Proteome of untreated mouse macrophages in culture (1 to 263 of 5543)

Mouse macrophages were kept in culture for 24 hours with PBS added as a mock treatment and then lysed whole for label-free proteomics. These cells are the control arm of a study on how macrophages respond to outer membrane vesicles released by Neisseria bacteria.

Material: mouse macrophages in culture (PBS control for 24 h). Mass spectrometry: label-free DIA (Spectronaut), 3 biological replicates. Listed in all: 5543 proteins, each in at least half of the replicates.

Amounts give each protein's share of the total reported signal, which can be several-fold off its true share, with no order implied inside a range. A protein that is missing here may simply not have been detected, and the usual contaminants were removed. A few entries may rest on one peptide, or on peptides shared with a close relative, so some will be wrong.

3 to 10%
- H2bc7/H2bc14/H2bc3/… [P10853]

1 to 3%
- Actb [P60710]
- Ctsb [P10605]
- H2ac4/H2ac6/H2ac7/… [C0HKE1]
- H4c1 [P62806]
- Vim [P20152]

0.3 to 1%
- Aldh2 [P47738]
- Aldoa [P05064]
- Anxa1 [P10107]
- Atp5f1a [Q03265]
- Atp5f1b [P56480]
- Calr [P14211]
- Cd68 [P31996]
- Ctsd [P18242]
- Ctss [O70370]
- Eef1a1 [P10126]
- Eef2 [P58252]
- Eno1 [P17182]
- Gapdh [P16858]
- H1-2 [P15864]
- H1-4 [P43274]
- H3c2 [P84228]
- Hsp90ab1 [P11499]
- Hspa5 [P20029]
- Lcp1 [Q61233]
- Lgals1 [P16045]
- Lgals3 [P16110]
- Lyz2 [P08905]
- Pdia3 [P27773]
- Pkm [P52480]
- Ppia [P17742]
- Prdx1 [P35700]
- Psap [Q61207]
- Tuba1b [P05213]
- Tubb4b [P68372]
- Ywhag [P61982]

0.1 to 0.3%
- Actn1 [Q7TPR4]
- Actr2 [P61161]
- Actr3 [Q99JY9]
- Anpep [P97449]
- Anxa2 [P07356]
- Anxa5 [P48036]
- Aprt [P08030]
- Arhgdia [Q99PT1]
- Arpc3 [Q9JM76]
- Asah1 [Q9WV54]
- Atp6v1b2 [P62814]
- Calm1/Calm2/Calm3 [P0DP26]
- Canx [P35564]
- Cap1 [P40124]
- Capg [P24452]
- Capza2 [P47754]
- Capzb [P47757]
- Cdc42 [P60766]
- Cfl1 [P18760]
- Ckb [Q04447]
- Clic1 [Q9Z1Q5]
- Cltc [Q68FD5]
- Cndp2 [Q9D1A2]
- Cotl1 [Q9CQI6]
- Cox6b1 [P56391]
- Cstb [Q62426]
- Ctsz [Q9WUU7]
- Dab2 [P98078]
- Efhd2 [Q9D8Y0]
- Erp29 [P57759]
- Esd [Q9R0P3]
- Esyt1 [Q3U7R1]
- Fabp5 [Q05816]
- Flna [Q8BTM8]
- Ftl1 [P29391]
- Gsn [P13020]
- Gusb [P12265]
- H1-3 [P43277]
- H1-5 [P43276]
- Hexa [P29416]
- Hexb [P20060]
- Hnrnpa2b1 [O88569]
- Hnrnpa3 [Q8BG05]
- Hnrnpab [Q99020]
- Hnrnpf [Q9Z2X1]
- Hnrnpk [P61979]
- Hnrnpm [Q9D0E1]
- Hnrnpu [Q8VEK3]
- Hsp90b1 [P08113]
- Hspa1b [P17879]
- Hspa8 [P63017]
- Hspa9 [P38647]
- Hspd1 [P63038]
- Hspe1 [Q64433]
- Iqgap1 [Q9JKF1]
- Itgb2 [P11835]
- Lamp1 [P11438]
- Lamp2 [P17047]
- Ldha [P06151]
- Lipa [Q9Z0M5]
- Lmna [P48678]
- Lrrc59 [Q922Q8]
- Mdh2 [P08249]
- Mif [P34884]
- Mpeg1 [A1L314]
- Mtco2 [P00405]
- Myh9 [Q8VDD5]
- Myl12b [Q3THE2]
- Myl6 [Q60605]
- Nceh1 [Q8BLF1]
- Ncl [P09405]
- Nme2 [Q01768]
- Npc2 [Q9Z0J0]
- P4hb [P09103]
- Pcna [P17918]
- Pdia6 [Q922R8]
- Pfn1 [P62962]
- Pgam1 [Q9DBJ1]
- Pgd [Q9DCD0]
- Pgk1 [P09411]
- Pld4 [Q8BG07]
- Plec [Q9QXS1]
- Pls3 [Q99K51]
- Por [P37040]
- Ppib [P24369]
- Prdx5 [P99029]
- Ptprc [P06800]
- Rab11a [P62492]
- Rab1a [P62821]
- Rab7a [P51150]
- Rac1 [P63001]
- Rap1a [P62835]
- Rdx [P26043]
- Rnh1 [Q91VI7]
- Rpl12 [P35979]
- Rpl13 [P47963]
- Rpl27a [P14115]
- Rpl4 [Q9D8E6]
- Rpl6 [P47911]
- Rplp1 [P47955]
- Rplp2 [P99027]
- Rpn1 [Q91YQ5]
- Rps18 [P62270]
- Rps25 [P62852]
- Rps27a [P62983]
- Rps28 [P62858]
- Rps3 [P62908]
- Rps4x [P62702]
- Rps9 [Q6ZWN5]
- Rpsa [P14206]
- S100a4 [P07091]
- Sh3bgrl3 [Q91VW3]
- Slc25a3 [Q8VEM8]
- Slc25a5 [P51881]
- Tagln2 [Q9WVA4]
- Taldo1 [Q93092]
- Tkt [P40142]
- Tln1 [P26039]
- Tpi1 [P17751]
- Tpm3 [P21107]
- Tubb5 [P99024]
- Txn [P10639]
- Vat1 [Q62465]
- Vcp [Q01853]
- Vdac2 [Q60930]
- Ywhaz [P63101]

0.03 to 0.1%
- Aco2 [Q99KI0]
- Actn4 [P57780]
- Akr1a1 [Q9JII6]
- Anxa3 [O35639]
- Anxa4 [P97429]
- Arpc1b [Q9WV32]
- Arpc5 [Q9CPW4]
- Atp1b3 [P97370]
- Atp5mf [P56135]
- Atp5po [Q9DB20]
- Atp6v0d1 [P51863]
- Atp6v1a [P50516]
- Atp6v1e1 [P50518]
- Blvrb [Q923D2]
- Capza1 [P47753]
- Cat [P24270]
- Clta [O08585]
- Cmpk1 [Q9DBP5]
- Cox4i1 [P19783]
- Cox5a [P12787]
- Cox5b [P19536]
- Creg1 [O88668]
- Cs [Q9CZU6]
- Ctsa [P16675]
- Cyb5r3 [Q9DCN2]
- Dad1 [P61804]
- Ddost [O54734]
- Ddx39b [Q9Z1N5]
- Ddx5 [Q61656]
- Dpysl2 [O08553]
- Eif4a1 [P60843]
- Eif5a [P63242]
- Fus [P56959]
- G6pdx [Q00612]
- Gdi2 [Q61598]
- Glud1 [P26443]
- Gnai2 [P08752]
- Gnb2 [P62880]
- Gns [Q8BFR4]
- Gpi [P06745]
- H2-D1 [P01899]
- H2az1/H2az2 [P0C0S6]
- Hmox1 [P14901]
- Hnrnpa1 [P49312]
- Hnrnpd [Q60668]
- Hyou1 [Q9JKR6]
- Idh1 [O88844]
- Kctd12 [Q6WVG3]
- Kpnb1 [P70168]
- Lgmn [O89017]
- Lrp1 [Q91ZX7]
- Lsp1 [P19973]
- Macroh2a1 [Q9QZQ8]
- Mpp1 [P70290]
- Msn [P26041]
- Pabpc1 [P29341]
- Pkp4 [Q68FH0]
- Prdx6 [O08709]
- Psme1 [P97371]
- Ptpn6 [P29351]
- Rab1b [Q9D1G1]
- Rab8a [P55258]
- Rack1 [P68040]
- Ran [P62827]
- Rpl13a [P19253]
- Rpl14 [Q9CR57]
- Rpl15 [Q9CZM2]
- Rpl23 [P62830]
- Rpl24 [Q8BP67]
- Rpl26 [P61255]
- Rpl36 [P47964]
- Rpl7 [P14148]
- Rpl7a [P12970]
- Rpn2 [Q9DBG6]
- Rps10 [P63325]
- Rps12 [P63323]
- Rps13 [P62301]
- Rps16 [P14131]
- Rps19 [Q9CZX8]
- Rps2 [P25444]
- Rps21 [Q9CQR2]
- Rps3a [P97351]
- Rps5 [P97461]
- Rps6 [P62754]
- Rps8 [P62242]
- S100a10 [P08207]
- S100a6 [P14069]
- Slc25a4 [P48962]
- Slc3a2 [P10852]
- Snx5 [Q9D8U8]
- Sod1 [P08228]
- Srsf1 [Q6PDM2]
- Srsf3 [P84104]
- Ssr1 [Q9CY50]
- Stmn1 [P54227]
- Tpt1 [P63028]
- Uap1l1 [Q3TW96]
- Ugt1a9 [Q62452]
- Vdac1 [Q60932]
- Wdr1 [O88342]
- Ywhah [P68510]

Besides histones, actin, vimentin and glycolytic enzymes, the most abundant proteins include lysosomal cathepsins B, D and S, prosaposin, lysozyme C-2 and macrosialin (CD68), which fits a phagocytic cell with a large lysosomal compartment. The actin-bundling and capping proteins plastin-2 and macrophage-capping protein are also prominent, as expected for myeloid cells.